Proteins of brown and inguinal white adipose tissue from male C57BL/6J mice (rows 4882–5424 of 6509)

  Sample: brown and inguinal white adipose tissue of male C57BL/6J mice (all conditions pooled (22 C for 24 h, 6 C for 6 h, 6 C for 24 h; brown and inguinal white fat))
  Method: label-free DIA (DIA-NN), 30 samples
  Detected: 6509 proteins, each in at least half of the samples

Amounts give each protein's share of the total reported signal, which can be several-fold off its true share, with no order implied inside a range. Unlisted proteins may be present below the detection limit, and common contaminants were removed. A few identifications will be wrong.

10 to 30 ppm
  Abcc9
  Anapc5
  Cfp
  Evl
  Exosc9
  Fads3
  Fbxo21
  Llgl2
  Lmo7
  Mxra8
  Pcbp3
  Pes1
  Phkg1
  Pnpla3
  Wipi1
  Zc3h7b

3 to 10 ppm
  Abcc4
  Acsl3
  Acvr1c
  Adck2
  Adcy3
  Adh7
  Afap1
  Agap3
  Aif1
  Akap17a
  Aldoc
  Alg10b
  Ankhd1
  Ankle2
  Ankrd13a
  Ap3m2
  Ap5b1
  Ap5z1
  Apbb1ip
  App
  Arhgef10
  Arhgef40
  Arrb2
  Asap2
  Ascc2
  Atad2b
  Ate1
  Atp1b2
  Avl9
  Axl
  Bacc1
  Bad
  Baiap2
  Bcar1
  Bin2
  Bltp3a
  Bnip2
  Bnip3l
  Bop1
  Borcs6
  Brap
  C1qtnf5
  C2cd2
  C2cd2l
  C9orf72
  Ca14
  Cachd1
  Calcoco1
  Cap2
  Cbfb
  Cc2d1a
  Ccnk
  Cd180
  Cd209b
  Cd2bp2
  Cdc27
  Cdc40
  Cdk12
  Cdk2
  Cdkn1b
  Cdkn1c
  Cdo1
  Cemip2
  Cenpa
  Cers5
  Cetn3
  Cfhr4
  Cgnl1
  Chchd7
  Chid1
  Chst14
  Ciao2a
  Cic
  Ckmt1
  Clec16a
  Clmn
  Cln5
  Cmtm6
  Cnnm3
  Cnot3
  Cnot4
  Cntnap1
  Cog8
  Col11a1
  Col6a5
  Commd6
  Cops7b
  Cox11
  Cpne8
  Crlf3
  Cstf2t
  Ctbs
  Ctsk
  Ctsl
  Ctso
  Cwc22
  Cyld
  Cyp2u1
  Dapk3
  Dbr1
  Dcaf7
  Dctn5
  Ddx18
  Ddx28
  Degs1
  Dennd1a
  Dennd6a
  Dffa
  Dgke
  Dhfr
  Dhps
  Dhrs13
  Dhx58
  Dip2c
  Dnajc24
  Dnase2
  Dnmt1
  Dock8
  Dok2
  Dop1b
  Dph1
  Dpy19l1
  Dpysl5
  Drp2
  Dusp22
  Dvl3
  Ece1
  Eef1a2
  Eef2k
  Eif2ak2
  Enoph1
  Enpp5
  Ephb4
  Eps8l2
  Erg
  Ergic2
  Etnk1
  Exoc6b
  Exosc1
  Exosc3
  F8a1
  Fam3c
  Fas
  Fastkd3
  Fbh1
  Fbxl4
  Fbxo38
  Fem1aa
  Ferry3
  Fgd2
  Fhip1b
  Fibp
  Fli1
  Fndc3b
  Fut11
  Fyttd1
  Gab1
  Gabpa
  Galnt1
  Gas7
  Gba2
  Gbp5
  Gcc1
  Ghdc
  Ghr
  Gle1
  Glrx2
  Gng11
  Golim4
  Gpatch11
  Gpkow
  Gpr108
  Gtf3c3
  Gtpbp6
  Guk1
  H1f10
  H2-T23
  Hbq1b
  Hdac10
  Hectd4
  Helz2
  Hemk2
  Hk3
  Hoga1
  Hpdl
  Hps5
  Idua
  Ifi203
  Ifi207
  Ifi27
  Ifitm2
  Igf2bp2
  IGHG2
  Ighv5-12
  Ighv5-16
  Igkv4-57-1
  Igkv6-17
  Igkv6-23
  Igkv8-24
  Igkv9-124
  Imp3
  Impact
  Inpp4b
  Ints10
  IntS13
  Ints4
  Ints5
  Ints9
  Irs2
  Itga2b
  Jpt2
  Kank1
  Kcnab2
  Kct2
  Kdm3b
  Kiaa2013
  Kif21a
  Krit1
  Lama3
  Larp4b
  Ldlr
  Lemd3
  Lire1
  Llgl1
  Lox
  Lrmda
  Lrrc17
  Lrrc25
  Lrrc8d
  Lrrfip1
  Lsg1
  Luc7l3
  Mab21L3
  Malsu1
  Map4k5
  Mapk8ip3
  Max
  Mb
  Mbd3
  Mbnl2
  Mcc
  Mcm7
  Mcmbp
  Med1
  Met
  Metap1d
  Mettl15
  Mettl9
  Micos10
  Mief1
  Mlst8
  Mmp2
  Mrm3
  Mroh1
  Mrtfb
  Mrto4
  Msto1
  Mta1
  Mta3
  Mterf4
  Mtmr10
  Mtmr3
  Mtrf1
  Mttp
  Mul1
  Mvd
  Mxra7
  Myl6b
  Myo19
  Myom3
  Myorg
  Nacc1
  Nbeal1
  Ncbp3
  Ncoa7
  Nelfe
  Nfkb2
  Nipbl
  Nle1
  Nob1
  Noc4l
  Nol6
  Notch2
  Nr1d1
  Nsun4
  Nt5c3b
  Nt5dc2
  Nubp1
  Nufip2
  Oas1a
  Ophn1
  Ormdl1
  Ostc
  P3h4
  Padi2
  Pafah1b3
  Paqr4
  Parp16
  Patl1
  Pawr
  Paxbp1
  Pcm1
  Pdxp
  Peak1
  Pet100
  Pex26
  Pex7
  Pfdn4
  Phactr2
  Phaf1
  Phospho2
  Pi4kb
  Pias2
  Pid1
  Pik3ca
  Pip4k2b
  Pip5k1c
  Pitpnm2
  Pla1a
  Pla2g6
  Plcg2
  Plek
  Plekha2
  Plpp6
  Plxna2
  Plxnd1
  Pnkd
  Pno1
  Poglut2
  Pold1
  Polg2
  Polr1c
  Polr2c
  Polr3f
  Pomgnt1
  Pomgnt2
  Pparg
  Ppil4
  Ppp1r10
  Ppp1r37
  Ppp1r8
  Ppt2
  Ppwd1
  Prcc
  Prelid1
  Prkca
  Prmt9
  Prorp
  Prp4k
  Prune2
  Prxl2c
  Ptcd1
  Ptpn12
  Ptpn2
  Ptpn4
  Ptprb
  Ptprj
  Pum1
  Uncharacterized protein C15orf61 homolog (Q0VG49)
  Qsox2
  Rab27a
  Rab28
  Rab29
  Rabgap1l
  Rabgef1
  Ralbp1
  Ralgapa1
  Raph1
  Rarres2
  Rasa2
  Rasa4
  Rasl12
  Rbck1
  Rbfox2
  Rbm19
  Rbm26
  Rbm27
  Rbm4
  Rcl1
  Rcor3
  Relch
  Reps2
  Rfc5
  Rgl3
  Rgs10
  Rhob
  Rhpn2
  Ric1
  Rin3
  Riox1
  Riox2
  Rnase4
  Rnf181
  Rnf2
  Rnf20
  Rnf31
  Rnf40
  Rpap1
  Rps6ka1
  Rrm2b
  Rrs1
  Rsf1
  Rwdd4
  Ryr1
  S100a16
  Safb2
  Sec11c
  Sec14l2
  Secisbp2l
  Serpina3c
  Sgsh
  Sh3bp1
  Sh3bp4
  Sh3pxd2b
  Sigirr
  Sik3
  Slc15a4
  Slc25a13
  Slc2a5
  Slc33a1
  Slc35a1
  Slc35a3
  Slc38a10
  Slc4a1ap
  Slc5a6
  Smarcc1
  Smg1
  Smndc1
  Smpd1
  Smyd3
  Snx15
  Snx29
  Snx30
  Sorl1
  Sp3
  Sparcl1
  Specc1l
  Spg11
  Sptlc1
  Sqle
  Srd5a3
  Srpk2
  St3gal6
  Stag1
  Stard7
  Stk11
  Stn1
  Stradb
  Stxbp5
  Syn1
  Syt1
  Tafazzin
  Tarbp2
  Tbc1d10a
  Tbc1d24
  Tbc1d2b
  TCAIM
  Tdrd7
  Tex10
  Thap11
  Thbs4
  Them4
  Themis2
  Thnsl1
  Thumpd3
  Tie1
  Timm10b
  Tmed8
  Tmem106a
  Tmem106b
  Tmem165
  Tmem222
  Tmem260
  Tmem35a
  Tmem63b
  Tmem79
  Tns3
  Tom1l1
  Tp53bp1
  Trim47
  Trmt1
  Trmt2a
  Ttc13
  Tubb1
  Tubgcp3
  Tubgcp6
  Tyw3
  Uaca
  Ube2j2
  Ube3b
  Ubp1
  Ubqln4
  Ubr2
  Ubxn7
  Uck2
  Usp33
  Utp18
  Uvrag
  Vps50
  Wapl
  Washc3
  Wdfy3
  Wdr17
  Wdr59
  Wdr6
  Wdr81
  Wdtc1
  Wwc2
  Xab2
  Xpnpep2
  Xpo4
  Xxylt1
  Yeats4
  Zbp1
  Zc3h14
  Zc3h18
  Zc3h4
  Zc3hc1
  Zeb2
  Zfand6
  Zfyve1
  Zfyve16
  Zhx2
  Zmynd11
  Znf512
  Zng1
  Zswim8